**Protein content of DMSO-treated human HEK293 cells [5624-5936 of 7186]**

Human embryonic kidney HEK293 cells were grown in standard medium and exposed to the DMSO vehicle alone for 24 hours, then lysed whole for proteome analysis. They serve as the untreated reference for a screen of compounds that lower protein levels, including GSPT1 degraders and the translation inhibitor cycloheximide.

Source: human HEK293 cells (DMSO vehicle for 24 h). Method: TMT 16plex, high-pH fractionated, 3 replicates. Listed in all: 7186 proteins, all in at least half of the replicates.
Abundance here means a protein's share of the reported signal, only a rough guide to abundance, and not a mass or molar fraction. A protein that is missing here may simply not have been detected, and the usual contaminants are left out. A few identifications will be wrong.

• GALK2 N-acetylgalactosamine kinase [Q01415]; 20 ppm
• RILPL1 RILP-like protein 1 [Q5EBL4]; 20 ppm
• ANKRD16 Ankyrin repeat domain-containing protein 16 [Q6P6B7]; 20 ppm
• POLG2 DNA polymerase subunit gamma-2 [Q9UHN1]; 20 ppm
• KIF18B Kinesin-like protein KIF18B [Q86Y91]; 20 ppm
• FOXJ3 Forkhead box protein J3 [Q9UPW0]; 20 ppm
• FANCG Fanconi anemia group G protein [O15287]; 20 ppm
• UBE2E1 Ubiquitin-conjugating enzyme E2 E1 [P51965]; 20 ppm
• FAM89A Protein FAM89A [Q96GI7]; 20 ppm
• ZMYND11 Zinc finger MYND domain-containing protein 11 [Q15326]; 20 ppm
• TNFRSF10A Tumor necrosis factor receptor superfamily member 10A [O00220]; 20 ppm
• STX10 Syntaxin-10 [O60499]; 20 ppm
• CCNL1 Cyclin-L1 [Q9UK58]; 20 ppm
• MRPS21 Small ribosomal subunit protein bS21m [P82921]; 20 ppm
• ZNF292 Zinc finger protein 292 [O60281]; 20 ppm
• BCORL1 BCL-6 corepressor-like protein 1 [Q5H9F3]; 20 ppm
• BICD1 Protein bicaudal D homolog 1 [Q96G01]; 20 ppm
• MPV17L2 Mpv17-like protein 2 [Q567V2]; 20 ppm
• PDK1 [Pyruvate dehydrogenase (acetyl-transferring)] kinase isozyme 1, mitochondrial [Q15118]; 20 ppm
• ICMT Protein-S-isoprenylcysteine O-methyltransferase [O60725]; 20 ppm
• ARL15 ADP-ribosylation factor-like protein 15 [Q9NXU5]; 20 ppm
• CMTR2 Cap-specific mRNA (nucleoside-2'-O-)-methyltransferase 2 [Q8IYT2]; 20 ppm
• SLC26A2 Sulfate transporter [P50443]; 19 ppm
• ATP13A3 Polyamine-transporting ATPase 13A3 [Q9H7F0]; 19 ppm
• RBBP9 Serine hydrolase RBBP9 [O75884]; 19 ppm
• SLC17A5 Sialin [Q9NRA2]; 19 ppm
• POGK Pogo transposable element with KRAB domain [Q9P215]; 19 ppm
• COX19 Cytochrome c oxidase assembly protein COX19 [Q49B96]; 19 ppm
• ZFPL1 Zinc finger protein-like 1 [O95159]; 19 ppm
• GPN3 GPN-loop GTPase 3 [Q9UHW5]; 19 ppm
• JARID2 Protein Jumonji [Q92833]; 19 ppm
• NKAPD1 Uncharacterized protein NKAPD1 [Q6ZUT1]; 19 ppm
• FOXP1 Forkhead box protein P1 [Q9H334]; 19 ppm
• GALNT11 Polypeptide N-acetylgalactosaminyltransferase 11 [Q8NCW6]; 19 ppm
• RPGR X-linked retinitis pigmentosa GTPase regulator [Q92834]; 19 ppm
• TSEN54 tRNA-splicing endonuclease subunit Sen54 [Q7Z6J9]; 19 ppm
• TMEM63B Mechanosensitive cation channel TMEM63B [Q5T3F8]; 19 ppm
• TMEM106B Transmembrane protein 106B [Q9NUM4]; 19 ppm
• APOBEC3F DNA dC->dU-editing enzyme APOBEC-3F [Q8IUX4]; 19 ppm
• LARP6 La-related protein 6 [Q9BRS8]; 19 ppm
• TMEM161A Transmembrane protein 161A [Q9NX61]; 19 ppm
• SPCS1 Signal peptidase complex subunit 1 [Q9Y6A9]; 19 ppm
• HMGCL Hydroxymethylglutaryl-CoA lyase, mitochondrial [P35914]; 19 ppm
• SHPRH E3 ubiquitin-protein ligase SHPRH [Q149N8]; 19 ppm
• CYBA Cytochrome b-245 light chain [P13498]; 19 ppm
• GPS2 G protein pathway suppressor 2 [Q13227]; 19 ppm
• SLC16A10 Monocarboxylate transporter 10 [Q8TF71]; 19 ppm
• PLP2 Proteolipid protein 2 [Q04941]; 19 ppm
• CLCN5 H(+)/Cl(-) exchange transporter 5 [P51795]; 19 ppm
• AP4B1 AP-4 complex subunit beta-1 [Q9Y6B7]; 19 ppm
• CHMP4C Charged multivesicular body protein 4c [Q96CF2]; 19 ppm
• PTBP2 Polypyrimidine tract-binding protein 2 [Q9UKA9]; 19 ppm
• PYCR3 Pyrroline-5-carboxylate reductase 3 [Q53H96]; 19 ppm
• TDG G/T mismatch-specific thymine DNA glycosylase [Q13569]; 19 ppm
• AGFG2 Arf-GAP domain and FG repeat-containing protein 2 [O95081]; 19 ppm
• AKTIP AKT-interacting protein [Q9H8T0]; 19 ppm
• CLCN7 H(+)/Cl(-) exchange transporter 7 [P51798]; 19 ppm
• CRPPA D-ribitol-5-phosphate cytidylyltransferase [A4D126]; 19 ppm
• USP33 Ubiquitin carboxyl-terminal hydrolase 33 [Q8TEY7]; 19 ppm
• NRGN Neurogranin [Q92686]; 19 ppm
• CHTF8 Chromosome transmission fidelity protein 8 homolog [P0CG13]; 19 ppm
• ISCU Iron-sulfur cluster assembly enzyme ISCU [Q9H1K1]; 19 ppm
• WDR89 WD repeat-containing protein 89 [Q96FK6]; 19 ppm
• HTRA1 Serine protease HTRA1 [Q92743]; 19 ppm
• SLC25A46 Mitochondrial outer membrane protein SLC25A46 [Q96AG3]; 19 ppm
• HTRA2 Serine protease HTRA2, mitochondrial [O43464]; 19 ppm
• AGTRAP Type-1 angiotensin II receptor-associated protein [Q6RW13]; 19 ppm
• ABCB5 ATP-binding cassette sub-family B member 5 [Q2M3G0]; 19 ppm
• CENPU Centromere protein U [Q71F23]; 19 ppm
• LONRF2 LON peptidase N-terminal domain and RING finger protein 2 [Q1L5Z9]; 19 ppm
• CPNE8/CPNE5 Copine-8 [Q86YQ8]; 19 ppm
• ASPM Abnormal spindle-like microcephaly-associated protein [Q8IZT6]; 19 ppm
• GBA2 Non-lysosomal glucosylceramidase [Q9HCG7]; 19 ppm
• SPNS1 Protein spinster homolog 1 [Q9H2V7]; 19 ppm
• MALSU1 Mitochondrial assembly of ribosomal large subunit protein 1 [Q96EH3]; 19 ppm
• DNAJC25 DnaJ homolog subfamily C member 25 [Q9H1X3]; 19 ppm
• SORBS1 Sorbin and SH3 domain-containing protein 1 [Q9BX66]; 19 ppm
• GEMIN6 Gem-associated protein 6 [Q8WXD5]; 19 ppm
• MAGI1 Membrane-associated guanylate kinase, WW and PDZ domain-containing protein 1 [Q96QZ7]; 19 ppm
• TMED8 Protein TMED8 [Q6PL24]; 19 ppm
• KCT2 Keratinocyte-associated transmembrane protein 2 [Q8NC54]; 19 ppm
• SAMD1 Sterile alpha motif domain-containing protein 1 [Q6SPF0]; 19 ppm
• GATD1 Glutamine amidotransferase-like class 1 domain-containing protein 1 [Q8NB37]; 19 ppm
• ZNF579 Zinc finger protein 579 [Q8NAF0]; 19 ppm
• RABAC1 Prenylated Rab acceptor protein 1 [Q9UI14]; 19 ppm
• FBXO5 F-box only protein 5 [Q9UKT4]; 19 ppm
• LDAH Lipid droplet-associated hydrolase [Q9H6V9]; 19 ppm
• TIMM17A Mitochondrial import inner membrane translocase subunit Tim17-A [Q99595]; 19 ppm
• BRAF Serine/threonine-protein kinase B-raf [P15056]; 19 ppm
• LIMCH1 LIM and calponin homology domains-containing protein 1 [Q9UPQ0]; 19 ppm
• KDM2B Lysine-specific demethylase 2B [Q8NHM5]; 19 ppm
• MYD88 Myeloid differentiation primary response protein MyD88 [Q99836]; 18 ppm
• RNF5 E3 ubiquitin-protein ligase RNF5 [Q99942]; 18 ppm
• GPR89B/GPR89A Golgi pH regulator B [P0CG08]; 18 ppm
• COL5A1 Collagen alpha-1(V) chain [P20908]; 18 ppm
• STARD3 StAR-related lipid transfer protein 3 [Q14849]; 18 ppm
• RP9 Retinitis pigmentosa 9 protein [Q8TA86]; 18 ppm
• TRIM5 Tripartite motif-containing protein 5 [Q9C035]; 18 ppm
• KIAA0930 Uncharacterized protein KIAA0930 [Q6ICG6]; 18 ppm
• BAK1 Bcl-2 homologous antagonist/killer [Q16611]; 18 ppm
• DGKA Diacylglycerol kinase alpha [P23743]; 18 ppm
• ZCCHC2 Zinc finger CCHC domain-containing protein 2 [Q9C0B9]; 18 ppm
• ABCD1 ATP-binding cassette sub-family D member 1 [P33897]; 18 ppm
• FLVCR1 Choline/ethanolamine transporter FLVCR1 [Q9Y5Y0]; 18 ppm
• TRPT1 tRNA 2'-phosphotransferase 1 [Q86TN4]; 18 ppm
• HPS3 BLOC-2 complex member HPS3 [Q969F9]; 18 ppm
• NFATC1 Nuclear factor of activated T-cells, cytoplasmic 1 [O95644]; 18 ppm
• PLCG2 1-phosphatidylinositol 4,5-bisphosphate phosphodiesterase gamma-2 [P16885]; 18 ppm
• MPV17 Mitochondrial inner membrane protein Mpv17 [P39210]; 18 ppm
• POLR2L DNA-directed RNA polymerases I, II, and III subunit RPABC5 [P62875]; 18 ppm
• MTRF1L Peptide chain release factor 1-like, mitochondrial [Q9UGC7]; 18 ppm
• ZNF385A Zinc finger protein 385A [Q96PM9]; 18 ppm
• CCDC71L Coiled-coil domain-containing protein 71L [Q8N9Z2]; 18 ppm
• RREB1 Ras-responsive element-binding protein 1 [Q92766]; 18 ppm
• MRPS33 Small ribosomal subunit protein mS33 [Q9Y291]; 18 ppm
• LYRM2 LYR motif-containing protein 2 [Q9NU23]; 18 ppm
• ATAT1 Alpha-tubulin N-acetyltransferase 1 [Q5SQI0]; 18 ppm
• FAM114A1 Protein NOXP20 [Q8IWE2]; 18 ppm
• FBXO28 F-box only protein 28 [Q9NVF7]; 18 ppm
• MED11 Mediator of RNA polymerase II transcription subunit 11 [Q9P086]; 18 ppm
• ERC2 ERC protein 2 [O15083]; 18 ppm
• LRP2 Low-density lipoprotein receptor-related protein 2 [P98164]; 18 ppm
• LRRC8D Volume-regulated anion channel subunit LRRC8D [Q7L1W4]; 18 ppm
• TNFAIP8 Tumor necrosis factor alpha-induced protein 8 [O95379]; 18 ppm
• USP25 Ubiquitin carboxyl-terminal hydrolase 25 [Q9UHP3]; 18 ppm
• IBTK Inhibitor of Bruton tyrosine kinase [Q9P2D0]; 18 ppm
• SLC35F6 Solute carrier family 35 member F6 [Q8N357]; 18 ppm
• ARSA Arylsulfatase A [P15289]; 18 ppm
• SORBS3 Vinexin [O60504]; 18 ppm
• SEPHS2 Selenide, water dikinase 2 [Q99611]; 18 ppm
• MORC4 MORC family CW-type zinc finger protein 4 [Q8TE76]; 18 ppm
• RETREG3 Reticulophagy regulator 3 [Q86VR2]; 18 ppm
• TMEM131 Transmembrane protein 131 [Q92545]; 18 ppm
• SAP130 Histone deacetylase complex subunit SAP130 [Q9H0E3]; 18 ppm
• SMIM12 Small integral membrane protein 12 [Q96EX1]; 18 ppm
• APBB1 Amyloid beta precursor protein binding family B member 1 [O00213]; 18 ppm
• PFKFB3 6-phosphofructo-2-kinase/fructose-2,6-bisphosphatase 3 [Q16875]; 18 ppm
• RPS6KA4 Ribosomal protein S6 kinase alpha-4 [O75676]; 18 ppm
• LYRM4 LYR motif-containing protein 4 [Q9HD34]; 18 ppm
• E2F3/E2F2 Transcription factor E2F3 [O00716]; 18 ppm
• SP110 Sp110 nuclear body protein [Q9HB58]; 18 ppm
• SZRD1 SUZ RNA-binding domain-containing [Q7Z422]; 18 ppm
• TTL Tubulin--tyrosine ligase [Q8NG68]; 18 ppm
• DNAJB14 DnaJ homolog subfamily B member 14 [Q8TBM8]; 18 ppm
• PIGW Glucosaminyl-phosphatidylinositol-acyltransferase PIGW [Q7Z7B1]; 18 ppm
• G6PC3 Glucose-6-phosphatase 3 [Q9BUM1]; 18 ppm
• TNRC18 Trinucleotide repeat-containing gene 18 protein [O15417]; 18 ppm
• SLC25A44 Solute carrier family 25 member 44 [Q96H78]; 17 ppm
• WWP1 NEDD4-like E3 ubiquitin-protein ligase WWP1 [Q9H0M0]; 17 ppm
• TMEM102 Transmembrane protein 102 [Q8N9M5]; 17 ppm
• KIAA1191 Putative monooxygenase p33MONOX [Q96A73]; 17 ppm
• MIB2 E3 ubiquitin-protein ligase MIB2 [Q96AX9]; 17 ppm
• ARRDC1 Arrestin domain-containing protein 1 [Q8N5I2]; 17 ppm
• SLC25A36 Solute carrier family 25 member 36 [Q96CQ1]; 17 ppm
• VPS37B Vacuolar protein sorting-associated protein 37B [Q9H9H4]; 17 ppm
• TRIM38 E3 ubiquitin-protein ligase TRIM38 [O00635]; 17 ppm
• RSPRY1 RING finger and SPRY domain-containing protein 1 [Q96DX4]; 17 ppm
• DYNLT3 Dynein light chain Tctex-type 3 [P51808]; 17 ppm
• TMUB2 Transmembrane and ubiquitin-like domain-containing protein 2 [Q71RG4]; 17 ppm
• ALAD Delta-aminolevulinic acid dehydratase [P13716]; 17 ppm
• ZBTB8OS Protein archease [Q8IWT0]; 17 ppm
• GIGYF1 GRB10-interacting GYF protein 1 [O75420]; 17 ppm
• H3BN98 40S ribosomal protein S15a; 17 ppm
• NSL1 Kinetochore-associated protein NSL1 homolog [Q96IY1]; 17 ppm
• AKT1S1 Proline-rich AKT1 substrate 1 [Q96B36]; 17 ppm
• TTC9 Tetratricopeptide repeat protein 9A [Q92623]; 17 ppm
• PPP1R35 Protein phosphatase 1 regulatory subunit 35 [Q8TAP8]; 17 ppm
• PDE4D 3',5'-cyclic-AMP phosphodiesterase 4D [Q08499]; 17 ppm
• FYN Tyrosine-protein kinase Fyn [P06241]; 17 ppm
• KMT2C Histone-lysine N-methyltransferase 2C [Q8NEZ4]; 17 ppm
• SMPD1 Sphingomyelin phosphodiesterase [P17405]; 17 ppm
• PIGN GPI ethanolamine phosphate transferase 1 [O95427]; 17 ppm
• WDR19 WD repeat-containing protein 19 [Q8NEZ3]; 17 ppm
• CEP76 Centrosomal protein of 76 kDa [Q8TAP6]; 17 ppm
• CARD11 Caspase recruitment domain-containing protein 11 [Q9BXL7]; 17 ppm
• BORCS5 BLOC-1-related complex subunit 5 [Q969J3]; 17 ppm
• SMARCAL1 SWI/SNF-related matrix-associated actin-dependent regulator of chromatin subfamily A-like protein 1 [Q9NZC9]; 17 ppm
• CENPS Centromere protein S [Q8N2Z9]; 17 ppm
• ZBTB2 Zinc finger and BTB domain-containing protein 2 [Q8N680]; 17 ppm
• GDPGP1 GDP-D-glucose phosphorylase 1 [Q6ZNW5]; 17 ppm
• FAM133B/FAM133A Protein FAM133B [Q5BKY9]; 17 ppm
• MT-ND1 NADH-ubiquinone oxidoreductase chain 1 [P03886]; 17 ppm
• C1GALT1 Glycoprotein-N-acetylgalactosamine 3-beta-galactosyltransferase 1 [Q9NS00]; 17 ppm
• NDUFB1 NADH dehydrogenase [ubiquinone] 1 beta subcomplex subunit 1 [O75438]; 17 ppm
• STARD7 StAR-related lipid transfer protein 7, mitochondrial [Q9NQZ5]; 17 ppm
• RASSF7 Ras association domain-containing protein 7 [Q02833]; 17 ppm
• RAB2B Ras-related protein Rab-2B [Q8WUD1]; 17 ppm
• RSBN1 Lysine-specific demethylase 9 [Q5VWQ0]; 17 ppm
• NCK2 Cytoplasmic protein NCK2 [O43639]; 17 ppm
• USP4 Ubiquitin carboxyl-terminal hydrolase 4 [Q13107]; 17 ppm
• PRKCQ Protein kinase C theta type [Q04759]; 17 ppm
• FKBPL FK506-binding protein-like [Q9UIM3]; 17 ppm
• SF3B5 Splicing factor 3B subunit 5 [Q9BWJ5]; 17 ppm
• DNAAF2 Protein kintoun [Q9NVR5]; 17 ppm
• PGS1 CDP-diacylglycerol--glycerol-3-phosphate 3-phosphatidyltransferase, mitochondrial [Q32NB8]; 17 ppm
• NID1 Nidogen-1 [P14543]; 17 ppm
• UFC1 Ubiquitin-fold modifier-conjugating enzyme 1 [Q9Y3C8]; 17 ppm
• TAF8 Transcription initiation factor TFIID subunit 8 [Q7Z7C8]; 17 ppm
• UVRAG UV radiation resistance-associated gene protein [Q9P2Y5]; 17 ppm
• L1RE1 LINE-1 retrotransposable element ORF1 protein [Q9UN81]; 17 ppm
• MTRES1 Mitochondrial transcription rescue factor 1 [Q9P0P8]; 17 ppm
• ECSIT Evolutionarily conserved signaling intermediate in Toll pathway, mitochondrial [Q9BQ95]; 17 ppm
• RBM38/RBM24 RNA-binding protein 38 [Q9H0Z9]; 17 ppm
• CYP7B1 Cytochrome P450 7B1 [O75881]; 17 ppm
• ZMIZ1 Zinc finger MIZ domain-containing protein 1 [Q9ULJ6]; 17 ppm
• CLEC3B Tetranectin [P05452]; 17 ppm
• TYK2 Non-receptor tyrosine-protein kinase TYK2 [P29597]; 17 ppm
• OVCA2 Esterase OVCA2 [Q8WZ82]; 17 ppm
• PROCR Endothelial protein C receptor [Q9UNN8]; 17 ppm
• DNMT3B DNA (cytosine-5)-methyltransferase 3B [Q9UBC3]; 17 ppm
• UBP1 Upstream-binding protein 1 [Q9NZI7]; 17 ppm
• ZNF740 Zinc finger protein 740 [Q8NDX6]; 17 ppm
• FAM177A1 Protein FAM177A1 [Q8N128]; 17 ppm
• SAT2 Thialysine N-epsilon-acetyltransferase [Q96F10]; 17 ppm
• AKR1C1/AKR1C2/AKR1C3/… Aldo-keto reductase family 1 member C1 [Q04828]; 17 ppm
• TSR2 Pre-rRNA-processing protein TSR2 homolog [Q969E8]; 17 ppm
• SLC20A1 Sodium-dependent phosphate transporter 1 [Q8WUM9]; 17 ppm
• MTIF3 Translation initiation factor IF-3, mitochondrial [Q9H2K0]; 17 ppm
• ING4 Inhibitor of growth protein 4 [Q9UNL4]; 17 ppm
• NAGA Alpha-N-acetylgalactosaminidase [P17050]; 17 ppm
• ZNF362 Zinc finger protein 362 [Q5T0B9]; 17 ppm
• SUSD5 Sushi domain-containing protein 5 [O60279]; 17 ppm
• WDR35 WD repeat-containing protein 35 [Q9P2L0]; 17 ppm
• TSTD1 Thiosulfate:glutathione sulfurtransferase [Q8NFU3]; 17 ppm
• BACH1 Transcription regulator protein BACH1 [O14867]; 17 ppm
• GFER FAD-linked sulfhydryl oxidase ALR [P55789]; 17 ppm
• ARL6 ADP-ribosylation factor-like protein 6 [Q9H0F7]; 16 ppm
• NSD1 Histone-lysine N-methyltransferase, H3 lysine-36 specific [Q96L73]; 16 ppm
• COMTD1 Catechol O-methyltransferase domain-containing protein 1 [Q86VU5]; 16 ppm
• SMIM26 Small integral membrane protein 26 [A0A096LP01]; 16 ppm
• CBR4 3-oxoacyl-[acyl-carrier-protein] reductase [Q8N4T8]; 16 ppm
• BOLA1 BolA-like protein 1 [Q9Y3E2]; 16 ppm
• TXNDC15 Thioredoxin domain-containing protein 15 [Q96J42]; 16 ppm
• SUPT20H Transcription factor SPT20 homolog [Q8NEM7]; 16 ppm
• NOS1AP Carboxyl-terminal PDZ ligand of neuronal nitric oxide synthase protein [O75052]; 16 ppm
• B2M Beta-2-microglobulin [P61769]; 16 ppm
• TNRC6C Trinucleotide repeat-containing gene 6C protein [Q9HCJ0]; 16 ppm
• DAB2 Disabled homolog 2 [P98082]; 16 ppm
• DHRS3 Short-chain dehydrogenase/reductase 3 [O75911]; 16 ppm
• EFCAB7 EF-hand calcium-binding domain-containing protein 7 [A8K855]; 16 ppm
• AHNAK2 Protein AHNAK2 [Q8IVF2]; 16 ppm
• CALCOCO1 Calcium-binding and coiled-coil domain-containing protein 1 [Q9P1Z2]; 16 ppm
• ZNF618 Zinc finger protein 618 [Q5T7W0]; 16 ppm
• MVB12B Multivesicular body subunit 12B [Q9H7P6]; 16 ppm
• CST3 Cystatin-C [P01034]; 16 ppm
• PIGQ Phosphatidylinositol N-acetylglucosaminyltransferase subunit Q [Q9BRB3]; 16 ppm
• RAD1 Cell cycle checkpoint protein RAD1 [O60671]; 16 ppm
• PLSCR1 Phospholipid scramblase 1 [O15162]; 16 ppm
• SMYD3 Histone-lysine N-methyltransferase SMYD3 [Q9H7B4]; 16 ppm
• SELENOH Selenoprotein H [Q8IZQ5]; 16 ppm
• ENGASE Cytosolic endo-beta-N-acetylglucosaminidase [Q8NFI3]; 16 ppm
• PRMT6 Protein arginine N-methyltransferase 6 [Q96LA8]; 16 ppm
• LDB1 LIM domain-binding protein 1 [Q86U70]; 16 ppm
• TRMT61B tRNA (adenine(58)-N(1))-methyltransferase, mitochondrial [Q9BVS5]; 16 ppm
• SLC25A21 Mitochondrial 2-oxodicarboxylate carrier [Q9BQT8]; 16 ppm
• UPRT Uracil phosphoribosyltransferase homolog [Q96BW1]; 16 ppm
• NUFIP1 FMR1-interacting protein NUFIP1 [Q9UHK0]; 16 ppm
• ZWINT Outer kinetochore KNL1 complex subunit ZWINT [O95229]; 16 ppm
• TPRG1L Tumor protein p63-regulated gene 1-like protein [Q5T0D9]; 16 ppm
• ANKRD46 Ankyrin repeat domain-containing protein 46 [Q86W74]; 16 ppm
• TRIT1 tRNA dimethylallyltransferase [Q9H3H1]; 16 ppm
• OPA3 Optic atrophy 3 protein [Q9H6K4]; 16 ppm
• RIPK2 Receptor-interacting serine/threonine-protein kinase 2 [O43353]; 16 ppm
• C16orf87 UPF0547 protein C16orf87 [Q6PH81]; 16 ppm
• NCBP2AS2 Protein NCBP2AS2 [Q69YL0]; 16 ppm
• SNX8 Sorting nexin-8 [Q9Y5X2]; 16 ppm
• KATNBL1 KATNB1-like protein 1 [Q9H079]; 16 ppm
• EPC1 Enhancer of polycomb homolog 1 [Q9H2F5]; 16 ppm
• LSM3 U6 snRNA-associated Sm-like protein LSm3 [P62310]; 16 ppm
• CENPQ Centromere protein Q [Q7L2Z9]; 16 ppm
• NAA38 N-alpha-acetyltransferase 38, NatC auxiliary subunit [Q9BRA0]; 16 ppm
• GJA1 Gap junction alpha-1 protein [P17302]; 16 ppm
• LAMA4 Laminin subunit alpha-4 [Q16363]; 16 ppm
• PCGF2 Polycomb group RING finger protein 2 [P35227]; 16 ppm
• SMURF2 E3 ubiquitin-protein ligase SMURF2 [Q9HAU4]; 16 ppm
• SLC26A6 Solute carrier family 26 member 6 [Q9BXS9]; 16 ppm
• TFB2M Dimethyladenosine transferase 2, mitochondrial [Q9H5Q4]; 16 ppm
• RNPC3 RNA-binding region-containing protein 3 [Q96LT9]; 16 ppm
• NQO1 NAD(P)H dehydrogenase [quinone] 1 [P15559]; 16 ppm
• MRPL14 Large ribosomal subunit protein uL14m [Q6P1L8]; 16 ppm
• LAMA3 Laminin subunit alpha-3 [Q16787]; 16 ppm
• MSL1 Male-specific lethal 1 homolog [Q68DK7]; 16 ppm
• CMC1 COX assembly mitochondrial protein homolog [Q7Z7K0]; 16 ppm
• FADD FAS-associated death domain protein [Q13158]; 16 ppm
• ADGRE5 Adhesion G protein-coupled receptor E5 [P48960]; 16 ppm
• ZNF592 Zinc finger protein 592 [Q92610]; 16 ppm
• SPARC SPARC [P09486]; 16 ppm
• DCAF16 DDB1- and CUL4-associated factor 16 [Q9NXF7]; 16 ppm
• PJA2 E3 ubiquitin-protein ligase Praja-2 [O43164]; 16 ppm
• C5orf24 UPF0461 protein C5orf24 [Q7Z6I8]; 16 ppm
• KHDRBS3 KH domain-containing, RNA-binding, signal transduction-associated protein 3 [O75525]; 16 ppm
• NOMO1 BOS complex subunit NOMO1 [Q15155]; 16 ppm
• GAB1 GRB2-associated-binding protein 1 [Q13480]; 16 ppm
• NSMCE2 E3 SUMO-protein ligase NSE2 [Q96MF7]; 16 ppm
• NATD1 Protein NATD1 [Q8N6N6]; 16 ppm
• AP4M1 AP-4 complex subunit mu-1 [O00189]; 16 ppm
• SFXN2 Sideroflexin-2 [Q96NB2]; 16 ppm
• TSPAN3 Tetraspanin-3 [O60637]; 16 ppm
• ZNF444 Zinc finger protein 444 [Q8N0Y2]; 16 ppm
• GGNBP2 Gametogenetin-binding protein 2 [Q9H3C7]; 16 ppm
• DEGS1 Sphingolipid delta(4)-desaturase DES1 [O15121]; 16 ppm
• RCOR2 REST corepressor 2 [Q8IZ40]; 16 ppm
• PRSS23 Serine protease 23 [O95084]; 16 ppm
• PMM1 Phosphomannomutase 1 [Q92871]; 16 ppm
• SIL1 Nucleotide exchange factor SIL1 [Q9H173]; 16 ppm
• CDT1 DNA replication factor Cdt1 [Q9H211]; 16 ppm
• RSRC2 Arginine/serine-rich coiled-coil protein 2 [Q7L4I2]; 15 ppm
• BTD Biotinidase [P43251]; 15 ppm
• USP30 Ubiquitin carboxyl-terminal hydrolase 30 [Q70CQ3]; 15 ppm
• ALDH1A3 Retinaldehyde dehydrogenase 3 [P47895]; 15 ppm
• B4GALT1 Beta-1,4-galactosyltransferase 1 [P15291]; 15 ppm
• SESTD1 SEC14 domain and spectrin repeat-containing protein 1 [Q86VW0]; 15 ppm
• SUFU Suppressor of fused homolog [Q9UMX1]; 15 ppm